Methanococcus maripaludis tfb, Transcription initiation factor IIB [Q6M176]

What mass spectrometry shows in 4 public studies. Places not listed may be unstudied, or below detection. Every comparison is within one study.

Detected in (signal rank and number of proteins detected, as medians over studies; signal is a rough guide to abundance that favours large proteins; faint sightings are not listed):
• cultured cells | no. 150 of 710 (4 studies, 15 to 280)
• cultured cells (Methanococcus maripaludis with Desulfovibrio vulgaris) | no. 1100 of 3000 (1 study)

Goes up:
• HR2 coculture sample 300 vs ancestral coculture — syntrophic coculture of Methanococcus maripaludis and Desulfovibrio vulgaris — 1.5× (n=5)